**Acidic leucine-rich nuclear phosphoprotein 32 family member A (Anp32a) in Drosophila melanogaster [Q9V895]**

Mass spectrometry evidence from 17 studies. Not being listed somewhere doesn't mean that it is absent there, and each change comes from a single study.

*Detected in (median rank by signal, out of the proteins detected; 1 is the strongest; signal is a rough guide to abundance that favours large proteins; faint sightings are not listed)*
• preblastoderm embryo extract | rank 310 of 2500 (1 study)
• embryo | rank 300 of 1600 (1 study)
• S2R+ cells | rank 540 of 4200 (1 study)
• testis | rank 840 of 5700 (1 study)
• S2 cells (Drosophila melanogaster with Cricket paralysis virus) | rank 410 of 1400 (1 study)
• S2 cells | rank 420 of 1400 (1 study)
• prepupa | rank 1200 of 6900 (1 study)
• larva | rank 1400 of 5100 (2 studies, 1300 to 1500)
• whole body | rank 1400 of 3100 (3 studies, 300 to 2400)
• head | rank 1800 of 4600 (4 studies, 700 to 1900)
• midgut | rank 1400 of 2400 (1 study)

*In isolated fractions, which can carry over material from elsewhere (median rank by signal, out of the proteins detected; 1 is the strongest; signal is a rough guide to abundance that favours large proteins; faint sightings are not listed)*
• L2-4 cells, final pellet | rank 97 of 3300 (1 study)
• L2-4 cells, cytoplasm | rank 320 of 3300 (1 study)
• L2-4 cells, soluble nuclear extract | rank 460 of 3800 (1 study)
• L2-4 cells, membranes | rank 480 of 3900 (1 study)
• L2-4 cells, chromatin | rank 600 of 3400 (1 study)

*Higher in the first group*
• dissected guts of adult female Drosophila melanogaster; P. entomophila infection (16 h) vs uninfected: 2.2× (n=5)

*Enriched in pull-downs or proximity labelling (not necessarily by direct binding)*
• anti-FLAG pull-downs from Drosophila melanogaster ovaries; H2A.Z-FlagHA pull-down vs control pull-down: quantified only in H2A.Z bait (n=3)